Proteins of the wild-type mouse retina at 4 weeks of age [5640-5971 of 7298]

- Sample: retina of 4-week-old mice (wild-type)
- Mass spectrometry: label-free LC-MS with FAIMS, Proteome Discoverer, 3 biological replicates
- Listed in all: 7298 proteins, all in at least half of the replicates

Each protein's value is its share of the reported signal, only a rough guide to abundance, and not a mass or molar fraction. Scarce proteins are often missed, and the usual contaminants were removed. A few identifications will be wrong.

- Slc5a3, Sodium/myo-inositol cotransporter | 1.1 ppm
- Adcy9, Adenylate cyclase type 9 | 1.1 ppm
- Ncoa5, Nuclear receptor coactivator 5 | 1.1 ppm
- Msantd2, Myb/SANT-like DNA-binding domain-containing protein 2 | 1.1 ppm
- Adgra2, Adhesion G protein-coupled receptor A2 | 1.1 ppm
- Fam210a, Protein FAM210A | 1.1 ppm
- Ero1b, ERO1-like protein beta | 1.1 ppm
- Pde7a, High affinity 3',5'-cyclic-AMP phosphodiesterase 7A | 1.1 ppm
- Dyrk1b, Dual specificity tyrosine-phosphorylation-regulated kinase 1B | 1.1 ppm
- Psme2, Proteasome activator complex subunit 2 | 1.1 ppm
- Pgpep1, Pyroglutamyl-peptidase 1 | 1.1 ppm
- Tmem267, Transmembrane protein 267 | 1.1 ppm
- Shd, SH2 domain-containing adapter protein D | 1.1 ppm
- Ccnt2, Cyclin-T2 | 1.1 ppm
- Slc7a1, High affinity cationic amino acid transporter 1 | 1.1 ppm
- Galns, N-acetylgalactosamine-6-sulfatase | 1.1 ppm
- Aagab, Alpha- and gamma-adaptin-binding protein p34 | 1.1 ppm
- Mdp1, Magnesium-dependent phosphatase 1 | 1.1 ppm
- Trip6, Thyroid receptor-interacting protein 6 | 1.1 ppm
- Gabarap, Gamma-aminobutyric acid receptor-associated protein | 1.1 ppm
- Kdm4a, Lysine-specific demethylase 4A | 1.1 ppm
- Kif27, Kinesin-like protein KIF27 | 1.1 ppm
- Sdcbp, Syntenin-1 | 1.1 ppm
- Eif1, Eukaryotic translation initiation factor 1 | 1.1 ppm
- Grwd1, Glutamate-rich WD repeat-containing protein 1 | 1.1 ppm
- Mrps24, Small ribosomal subunit protein uS3m | 1.1 ppm
- Dcaf10, DDB1- and CUL4-associated factor 10 | 1.1 ppm
- Myh6, Myosin-6 | 1.1 ppm
- Tnk2, Activated CDC42 kinase 1 | 1.1 ppm
- Zc3h18, Zinc finger CCCH domain-containing protein 18 | 1.1 ppm
- Fam171b, Protein FAM171B | 1.1 ppm
- Cr1l, Complement component receptor 1-like protein | 1.1 ppm
- Swap70, Switch-associated protein 70 | 1.1 ppm
- Chrm2, Muscarinic acetylcholine receptor M2 | 1.1 ppm
- Ctsc, Dipeptidyl peptidase 1 | 1.1 ppm
- Cttnbp2nl, CTTNBP2 N-terminal-like protein | 1.1 ppm
- Fnip1, Folliculin-interacting protein 1 | 1.1 ppm
- Gan, Gigaxonin | 1.1 ppm
- Abhd11, sn-1-specific diacylglycerol lipase ABHD11 | 1.1 ppm
- Zfyve16, Zinc finger FYVE domain-containing protein 16 | 1.1 ppm
- Nrip2, Nuclear receptor-interacting protein 2 | 1.1 ppm
- Lipt2, Octanoyl-[acyl-carrier-protein]:protein N-octanoyltransferase LIPT2, mitochondrial | 1.1 ppm
- Mrpl35, Large ribosomal subunit protein bL35m | 1.1 ppm
- Asxl2, Putative Polycomb group protein ASXL2 | 1.1 ppm
- Lpcat3, Lysophospholipid acyltransferase 5 | 1.1 ppm
- Ccdc134, Coiled-coil domain-containing protein 134 | 1.1 ppm
- Rbks, Ribokinase | 1.1 ppm
- Tmem132a, Transmembrane protein 132A | 1.1 ppm
- Pum3, Pumilio homolog 3 | 1.1 ppm
- Rmnd1, Required for meiotic nuclear division protein 1 homolog | 1.1 ppm
- Rtn4rl2, Reticulon-4 receptor-like 2 | 1 ppm
- Znf8, Zinc finger protein 8 | 1 ppm
- Rtbdn, Retbindin | 1 ppm
- Cep120, Centrosomal protein of 120 kDa | 1 ppm
- Lmbr1, Limb region 1 protein | 1 ppm
- Lims1, LIM and senescent cell antigen-like-containing domain protein 1 | 1 ppm
- Rbm12b1, RNA-binding protein 12B-A | 1 ppm
- Txnrd3, Thioredoxin reductase 3 | 1 ppm
- Lpcat4, Lysophospholipid acyltransferase LPCAT4 | 1 ppm
- Slc35b1, Solute carrier family 35 member B1 | 1 ppm
- Slc39a10, Zinc transporter ZIP10 | 1 ppm
- Nudcd2, NudC domain-containing protein 2 | 1 ppm
- Creld2, Protein disulfide isomerase Creld2 | 1 ppm
- Serpina1b, Alpha-1-antitrypsin 1-2 | 1 ppm
- Vps54, Vacuolar protein sorting-associated protein 54 | 1 ppm
- Mrpl14, Large ribosomal subunit protein uL14m | 1 ppm
- Slc30a6, Zinc transporter 6 | 1 ppm
- Elovl2, Very long chain fatty acid elongase 2 | 1 ppm
- Q9D9H8, Mitochondrial protein C2orf69 homolog | 1 ppm
- Smn1, Survival motor neuron protein | 1 ppm
- Elmo1, Engulfment and cell motility protein 1 | 1 ppm
- Timm17b, Mitochondrial import inner membrane translocase subunit Tim17-B | 1 ppm
- Unc79, Protein unc-79 homolog | 1 ppm
- Unkl, Putative E3 ubiquitin-protein ligase UNKL | 1 ppm
- Cox7a2l, Cytochrome c oxidase subunit 7A2-like, mitochondrial | 1 ppm
- Ldb2, LIM domain-binding protein 2 | 1 ppm
- Skt, Sickle tail protein | 1 ppm
- Kiaa1671, Uncharacterized protein KIAA1671 | 1 ppm
- Dcc, Netrin receptor DCC | 1 ppm
- Rimbp2, RIMS-binding protein 2 | 1 ppm
- Kif3c, Kinesin-like protein KIF3C | 1 ppm
- Khnyn, Protein KHNYN | 1 ppm
- Nup58, Nucleoporin p58/p45 | 1 ppm
- Dhx58, ATP-dependent RNA helicase DHX58 | 1 ppm
- Chdh, Choline dehydrogenase, mitochondrial | 1 ppm
- Tmtc4, Protein O-mannosyl-transferase TMTC4 | 1 ppm
- Myadm, Myeloid-associated differentiation marker | 1 ppm
- Tmco3, Transmembrane and coiled-coil domain-containing protein 3 | 1 ppm
- Galnt10, Polypeptide N-acetylgalactosaminyltransferase 10 | 1 ppm
- Sgsm3, Small G protein signaling modulator 3 | 1 ppm
- Pcare, Photoreceptor cilium actin regulator | 1 ppm
- Colgalt2, Procollagen galactosyltransferase 2 | 1 ppm
- Ncoa6, Nuclear receptor coactivator 6 | 1 ppm
- Nrip1, Nuclear receptor-interacting protein 1 | 1 ppm
- Acy3, N-acyl-aromatic-L-amino acid amidohydrolase (carboxylate-forming) | 0.99 ppm
- Septin10, Septin-10 | 0.99 ppm
- Hax1, HCLS1-associated protein X-1 | 0.99 ppm
- Mrps6, Small ribosomal subunit protein bS6m | 0.99 ppm
- Zdhhc8, Palmitoyltransferase ZDHHC8 | 0.99 ppm
- Wdr89, WD repeat-containing protein 89 | 0.99 ppm
- Hmgcr, 3-hydroxy-3-methylglutaryl-coenzyme A reductase | 0.99 ppm
- Snx8, Sorting nexin-8 | 0.99 ppm
- Apba3, Amyloid-beta A4 precursor protein-binding family A member 3 | 0.98 ppm
- Zdhhc3, Palmitoyltransferase ZDHHC3 | 0.98 ppm
- Robo1, Roundabout homolog 1 | 0.98 ppm
- Mrps11, Small ribosomal subunit protein uS11m | 0.98 ppm
- Ankrd54, Ankyrin repeat domain-containing protein 54 | 0.98 ppm
- Disp2, Protein dispatched homolog 2 | 0.97 ppm
- Fastkd2, FAST kinase domain-containing protein 2, mitochondrial | 0.97 ppm
- Plppr1, Phospholipid phosphatase-related protein type 1 | 0.97 ppm
- Rnf114, E3 ubiquitin-protein ligase RNF114 | 0.97 ppm
- Sqle, Squalene monooxygenase | 0.97 ppm
- Tmem70, Transmembrane protein 70, mitochondrial | 0.97 ppm
- Fbxo33, F-box only protein 33 | 0.96 ppm
- Rora, Nuclear receptor ROR-alpha | 0.96 ppm
- Rbm20, RNA-binding protein 20 | 0.96 ppm
- Sorcs1, VPS10 domain-containing receptor SorCS1 | 0.96 ppm
- Gas7, Growth arrest-specific protein 7 | 0.96 ppm
- Nudt7, Peroxisomal coenzyme A diphosphatase NUDT7 | 0.96 ppm
- Slc25a40, Mitochondrial glutathione transporter SLC25A40 | 0.96 ppm
- Alkbh3, Alpha-ketoglutarate-dependent dioxygenase alkB homolog 3 | 0.96 ppm
- Med15, Mediator of RNA polymerase II transcription subunit 15 | 0.96 ppm
- Tpd52l2, Tumor protein D54 | 0.96 ppm
- Cdc27, Cell division cycle protein 27 homolog | 0.96 ppm
- Utp4, U3 small nucleolar RNA-associated protein 4 homolog | 0.95 ppm
- Mcm5, DNA replication licensing factor MCM5 | 0.95 ppm
- Nsun5, 28S rRNA (cytosine-C(5))-methyltransferase | 0.95 ppm
- Nudt17, m7GpppN-mRNA hydrolase NUDT17 | 0.95 ppm
- Grik3, Glutamate receptor ionotropic, kainate 3 | 0.95 ppm
- Tor2a, Torsin-2A | 0.95 ppm
- Rbmxl1, RNA binding motif protein, X-linked-like-1 | 0.95 ppm
- Glra1, Glycine receptor subunit alpha-1 | 0.95 ppm
- Dnajb2, DnaJ homolog subfamily B member 2 | 0.95 ppm
- Necab2, N-terminal EF-hand calcium-binding protein 2 | 0.94 ppm
- Sntg2, Gamma-2-syntrophin | 0.94 ppm
- Fbxl3, F-box/LRR-repeat protein 3 | 0.94 ppm
- Nfx1, Transcriptional repressor NF-X1 | 0.94 ppm
- Dnajc28, DnaJ homolog subfamily C member 28 | 0.94 ppm
- Rpgrip1, X-linked retinitis pigmentosa GTPase regulator-interacting protein 1 | 0.94 ppm
- Ifit2, Interferon-induced protein with tetratricopeptide repeats 2 | 0.94 ppm
- Atg9a, Autophagy-related protein 9A | 0.94 ppm
- Eif2ak3, Eukaryotic translation initiation factor 2-alpha kinase 3 | 0.94 ppm
- Ddx25, ATP-dependent RNA helicase DDX25 | 0.94 ppm
- Lpin2, Phosphatidate phosphatase LPIN2 | 0.93 ppm
- Gamt, Guanidinoacetate N-methyltransferase | 0.93 ppm
- Foxo3, Forkhead box protein O3 | 0.93 ppm
- Spg21, Maspardin | 0.93 ppm
- Flrt2, Leucine-rich repeat transmembrane protein FLRT2 | 0.93 ppm
- Atxn3, Ataxin-3 | 0.92 ppm
- Kdm5b, Lysine-specific demethylase 5B | 0.92 ppm
- Rmdn2, Regulator of microtubule dynamics protein 2 | 0.92 ppm
- Ap5m1, AP-5 complex subunit mu-1 | 0.92 ppm
- Cntn4, Contactin-4 | 0.92 ppm
- Mrpl10, Large ribosomal subunit protein uL10m | 0.92 ppm
- Cbarp, Voltage-dependent calcium channel beta subunit-associated regulatory protein | 0.92 ppm
- Ammecr1, Nuclear protein AMMECR1 | 0.91 ppm
- Ascc2, Activating signal cointegrator 1 complex subunit 2 | 0.91 ppm
- R3hdm2, R3H domain-containing protein 2 | 0.91 ppm
- LRWD1, Leucine-rich repeat and WD repeat-containing protein 1 | 0.91 ppm
- Itpr2, Inositol 1,4,5-trisphosphate-gated calcium channel ITPR2 | 0.91 ppm
- Lrtm2, Leucine-rich repeat and transmembrane domain-containing protein 2 | 0.91 ppm
- Ddx47, Probable ATP-dependent RNA helicase DDX47 | 0.91 ppm
- Abtb3, Ankyrin repeat- and BTB/POZ domain-containing protein 3 | 0.91 ppm
- Cacnb2, Voltage-dependent L-type calcium channel subunit beta-2 | 0.9 ppm
- Txlna, Alpha-taxilin | 0.9 ppm
- Dera, Deoxyribose-phosphate aldolase | 0.9 ppm
- Ttbk2, Tau-tubulin kinase 2 | 0.9 ppm
- Dock5, Dedicator of cytokinesis protein 5 | 0.9 ppm
- Antxr1, Anthrax toxin receptor 1 | 0.9 ppm
- Slc15a4, Solute carrier family 15 member 4 | 0.9 ppm
- Parvb, Beta-parvin | 0.9 ppm
- Abhd5, 1-acylglycerol-3-phosphate O-acyltransferase ABHD5 | 0.9 ppm
- Amz2, Archaemetzincin-2 | 0.9 ppm
- Zpr1, Zinc finger protein ZPR1 | 0.9 ppm
- Crygf, Gamma-crystallin F | 0.89 ppm
- Pomk, Protein O-mannose kinase | 0.89 ppm
- Papolg, Poly(A) polymerase gamma | 0.89 ppm
- Cptp, Ceramide-1-phosphate transfer protein | 0.89 ppm
- Ccsap, Centriole, cilia and spindle-associated protein | 0.89 ppm
- Dph7, Diphthine methyltransferase | 0.88 ppm
- Trpv2, Transient receptor potential cation channel subfamily V member 2 | 0.88 ppm
- Isg15, Ubiquitin-like protein ISG15 | 0.88 ppm
- Nek3, Serine/threonine-protein kinase Nek3 | 0.88 ppm
- Tspan15, Tetraspanin-15 | 0.88 ppm
- Ece1, Endothelin-converting enzyme 1 | 0.88 ppm
- Fbxl15, F-box/LRR-repeat protein 15 | 0.88 ppm
- Cbx4, E3 SUMO-protein ligase CBX4 | 0.88 ppm
- Hpcal1, Hippocalcin-like protein 1 | 0.88 ppm
- Dgkd, Diacylglycerol kinase delta | 0.87 ppm
- Gsg1, Germ cell-specific gene 1 protein | 0.87 ppm
- Smap, Small acidic protein | 0.87 ppm
- Sulf2, Extracellular sulfatase Sulf-2 | 0.87 ppm
- Ddc, Aromatic-L-amino-acid decarboxylase | 0.87 ppm
- Naa20, N-alpha-acetyltransferase 20 | 0.87 ppm
- Bnip3l, BCL2/adenovirus E1B 19 kDa protein-interacting protein 3-like | 0.87 ppm
- Dnajc21, DnaJ homolog subfamily C member 21 | 0.87 ppm
- Tmem126b, Complex I assembly factor TMEM126B, mitochondrial | 0.87 ppm
- Elp5, Elongator complex protein 5 | 0.87 ppm
- Samd8, Sphingomyelin synthase-related protein 1 | 0.87 ppm
- Mad2l1, Mitotic spindle assembly checkpoint protein MAD2A | 0.87 ppm
- Smad1, Mothers against decapentaplegic homolog 1 | 0.86 ppm
- Insyn2a, Inhibitory synaptic factor 2A | 0.86 ppm
- Diaph3, Protein diaphanous homolog 3 | 0.86 ppm
- Cyb5d2, Neuferricin | 0.86 ppm
- Nudt16, U8 snoRNA-decapping enzyme | 0.86 ppm
- Luzp1, Leucine zipper protein 1 | 0.86 ppm
- Cdc123, Translation initiation factor eIF2 assembly protein | 0.86 ppm
- Psd2, PH and SEC7 domain-containing protein 2 | 0.86 ppm
- Kndc1, Kinase non-catalytic C-lobe domain-containing protein 1 | 0.86 ppm
- Hikeshi, Protein Hikeshi | 0.85 ppm
- Baiap3, BAI1-associated protein 3 | 0.85 ppm
- Itgam, Integrin alpha-M | 0.85 ppm
- Mcrs1, Microspherule protein 1 | 0.85 ppm
- Mix23, Protein MIX23 | 0.85 ppm
- Aldh1b1, Aldehyde dehydrogenase X, mitochondrial | 0.84 ppm
- Cdkl5, Cyclin-dependent kinase-like 5 | 0.84 ppm
- Trpc4, Short transient receptor potential channel 4 | 0.84 ppm
- Cpeb4, Cytoplasmic polyadenylation element-binding protein 4 | 0.84 ppm
- Smarcd3, SWI/SNF-related matrix-associated actin-dependent regulator of chromatin subfamily D member 3 | 0.84 ppm
- Tcp11l2, T-complex protein 11-like protein 2 | 0.84 ppm
- Kcna6, Potassium voltage-gated channel subfamily A member 6 | 0.83 ppm
- Atg10, Ubiquitin-like-conjugating enzyme ATG10 | 0.83 ppm
- Cblb, E3 ubiquitin-protein ligase CBL-B | 0.83 ppm
- Hdgfl3, Hepatoma-derived growth factor-related protein 3 | 0.83 ppm
- Eif4enif1, Eukaryotic translation initiation factor 4E transporter | 0.83 ppm
- Lhfpl4, LHFPL tetraspan subfamily member 4 protein | 0.83 ppm
- B4galt3, Beta-1,4-galactosyltransferase 3 | 0.83 ppm
- Ints8, Integrator complex subunit 8 | 0.83 ppm
- Nacc2, Nucleus accumbens-associated protein 2 | 0.83 ppm
- Megf8, Multiple epidermal growth factor-like domains protein 8 | 0.83 ppm
- Acvr1b, Activin receptor type-1B | 0.82 ppm
- Capg, Macrophage-capping protein | 0.82 ppm
- Dhx57, Putative ATP-dependent RNA helicase DHX57 | 0.82 ppm
- Ext2, Exostosin-2 | 0.82 ppm
- Parp10, Protein mono-ADP-ribosyltransferase PARP10 | 0.82 ppm
- Pus7l, Pseudouridylate synthase PUS7L | 0.82 ppm
- Noct, Nocturnin | 0.82 ppm
- Pde4a, 3',5'-cyclic-AMP phosphodiesterase 4A | 0.82 ppm
- Pyroxd1, Pyridine nucleotide-disulfide oxidoreductase domain-containing protein 1 | 0.82 ppm
- Cmbl, Carboxymethylenebutenolidase homolog | 0.82 ppm
- Poglut3, Protein O-glucosyltransferase 3 | 0.82 ppm
- Ccdc59, Thyroid transcription factor 1-associated protein 26 | 0.82 ppm
- Q922M7, Ashwin | 0.82 ppm
- Sh3pxd2a, SH3 and PX domain-containing protein 2A | 0.81 ppm
- Plekha8, Pleckstrin homology domain-containing family A member 8 | 0.81 ppm
- Lrig2, Leucine-rich repeats and immunoglobulin-like domains protein 2 | 0.81 ppm
- Fam161b, Protein FAM161B | 0.81 ppm
- Med20, Mediator of RNA polymerase II transcription subunit 20 | 0.81 ppm
- Nhej1, Non-homologous end-joining factor 1 | 0.81 ppm
- Kit, Mast/stem cell growth factor receptor Kit | 0.81 ppm
- Cers5, Ceramide synthase 5 | 0.81 ppm
- Ccser1, Serine-rich coiled-coil domain-containing protein 1 | 0.81 ppm
- Tubgcp5, Gamma-tubulin complex component 5 | 0.8 ppm
- Acad10, Acyl-CoA dehydrogenase family member 10 | 0.8 ppm
- Cers2, Ceramide synthase 2 | 0.8 ppm
- Gpatch8, G patch domain-containing protein 8 | 0.8 ppm
- Rgs3, Regulator of G-protein signaling 3 | 0.8 ppm
- Pard3, Partitioning defective 3 homolog | 0.8 ppm
- Rtn2, Reticulon-2 | 0.8 ppm
- Nom1, Nucleolar MIF4G domain-containing protein 1 | 0.79 ppm
- Adgrv1, Adhesion G-protein coupled receptor V1 | 0.79 ppm
- Commd4, COMM domain-containing protein 4 | 0.79 ppm
- Rb1, Retinoblastoma-associated protein | 0.79 ppm
- Mettl9, Protein-L-histidine N-pros-methyltransferase | 0.79 ppm
- Clstn3, Calsyntenin-3 | 0.78 ppm
- Vasn, Vasorin | 0.78 ppm
- Klhl25, Kelch-like protein 25 | 0.78 ppm
- Ttll7, Tubulin polyglutamylase TTLL7 | 0.78 ppm
- Tmem126a, Transmembrane protein 126A | 0.78 ppm
- Dock8, Dedicator of cytokinesis protein 8 | 0.78 ppm
- Txndc17, Thioredoxin domain-containing protein 17 | 0.78 ppm
- Tubgcp6, Gamma-tubulin complex component 6 | 0.78 ppm
- Spen, Msx2-interacting protein | 0.78 ppm
- Rrp8, Ribosomal RNA-processing protein 8 | 0.78 ppm
- L3hypdh, Trans-L-3-hydroxyproline dehydratase | 0.78 ppm
- Chuk, Inhibitor of nuclear factor kappa-B kinase subunit alpha | 0.77 ppm
- Slc5a6, Sodium-dependent multivitamin transporter | 0.77 ppm
- Bmp2k, BMP-2-inducible protein kinase | 0.77 ppm
- Dusp26, Dual specificity protein phosphatase 26 | 0.77 ppm
- Clip4, CAP-Gly domain-containing linker protein 4 | 0.77 ppm
- Macir, Macrophage immunometabolism regulator | 0.77 ppm
- D2hgdh, D-2-hydroxyglutarate dehydrogenase, mitochondrial | 0.77 ppm
- Dnmbp, Dynamin-binding protein | 0.77 ppm
- Mthfr, Methylenetetrahydrofolate reductase (NADPH) | 0.77 ppm
- Mrpl27, Large ribosomal subunit protein bL27m | 0.77 ppm
- Psmg3, Proteasome assembly chaperone 3 | 0.77 ppm
- Gc, Vitamin D-binding protein | 0.77 ppm
- Cd2bp2, CD2 antigen cytoplasmic tail-binding protein 2 | 0.76 ppm
- Cpap, Centrosomal P4.1-associated protein | 0.76 ppm
- Rbm45, RNA-binding protein 45 | 0.76 ppm
- Rcc1, Regulator of chromosome condensation | 0.76 ppm
- Mif4gd, MIF4G domain-containing protein | 0.76 ppm
- Pex7, Peroxisomal targeting signal 2 receptor | 0.76 ppm
- Fam114a1, Protein Noxp20 | 0.76 ppm
- Foxp4, Forkhead box protein P4 | 0.76 ppm
- Txndc11, Thioredoxin domain-containing protein 11 | 0.76 ppm
- Wdr73, Integrator complex assembly factor WDR73 | 0.76 ppm
- Trmt44, Probable tRNA (uracil-O(2)-)-methyltransferase | 0.76 ppm
- Rasip1, Ras-interacting protein 1 | 0.75 ppm
- S1pr3, Sphingosine 1-phosphate receptor 3 | 0.75 ppm
- Trpc2, Short transient receptor potential channel 2 | 0.75 ppm
- Cers1, Ceramide synthase 1 | 0.75 ppm
- Dnah2, Dynein axonemal heavy chain 2 | 0.75 ppm
- Rc3h2, Roquin-2 | 0.75 ppm
- Snx16, Sorting nexin-16 | 0.75 ppm
- Cemip2, Cell surface hyaluronidase | 0.75 ppm
- Setd2, Histone-lysine N-methyltransferase SETD2 | 0.74 ppm
- Sphk2, Sphingosine kinase 2 | 0.74 ppm
- St8sia3, Alpha-N-acetylneuraminate alpha-2,8-sialyltransferase ST8SIA3 | 0.74 ppm
- Zmym3, Zinc finger MYM-type protein 3 | 0.74 ppm
- Plekha7, Pleckstrin homology domain-containing family A member 7 | 0.74 ppm
- Pde11a, Dual 3',5'-cyclic-AMP and -GMP phosphodiesterase 11A | 0.74 ppm
- Tvp23b, Golgi apparatus membrane protein TVP23 homolog B | 0.74 ppm
- Slc27a6, Long-chain fatty acid transport protein 6 | 0.74 ppm
- Brd7, Bromodomain-containing protein 7 | 0.74 ppm
- Calm2, Calmodulin-2 | 0.74 ppm
- Fuca1, Tissue alpha-L-fucosidase | 0.74 ppm
- Rpp38, Ribonuclease P protein subunit p38 | 0.73 ppm
- Sdf2l1, Stromal cell-derived factor 2-like protein 1 | 0.73 ppm
- Aatf, Protein AATF | 0.73 ppm
- Abcc10, ATP-binding cassette sub-family C member 10 | 0.73 ppm
- Pcdh8, Protocadherin-8 | 0.73 ppm
- Olfm1, Noelin | 0.73 ppm
- Pogz, Pogo transposable element with ZNF domain | 0.72 ppm
- Nt5dc1, 5'-nucleotidase domain-containing protein 1 | 0.72 ppm
- Mknk1, MAP kinase-interacting serine/threonine-protein kinase 1 | 0.72 ppm
- Tmcc3, Transmembrane and coiled-coil domain protein 3 | 0.72 ppm
- Ighmbp2, DNA-binding protein SMUBP-2 | 0.72 ppm
- Dnajc17, DnaJ homolog subfamily C member 17 | 0.72 ppm
- Chlsn, Cholesin | 0.72 ppm
- Fgf2, Fibroblast growth factor 2 | 0.72 ppm
- Jakmip1, Janus kinase and microtubule-interacting protein 1 | 0.72 ppm